SCO1152 Helicase in Streptomyces coelicolor

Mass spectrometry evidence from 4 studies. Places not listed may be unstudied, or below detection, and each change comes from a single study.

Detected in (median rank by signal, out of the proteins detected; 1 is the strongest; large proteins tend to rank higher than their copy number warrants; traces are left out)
• cultured cells | rank 520 of 1800 (3 studies, 510 to 1300)

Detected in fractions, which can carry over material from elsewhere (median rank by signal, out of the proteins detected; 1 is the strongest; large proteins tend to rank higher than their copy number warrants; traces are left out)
• cultured cells, 70S ribosome fraction | rank 88 of 390 (1 study)

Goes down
• mycelium of Streptomyces coelicolor M1152 from batch fermentations vs mycelium of Streptomyces coelicolor M145 from batch fermentations; M1152 vs M145 at 33 h after inoculation: 3.5× (n=3)
• 70S ribosome fractions from Streptomyces coelicolor A3(2) wblC deletion mutant cells vs 70S ribosome fractions from wild-type Streptomyces coelicolor A3(2) cells; wblC deletion vs wild type, both treated with tetracycline: 2× (n=4)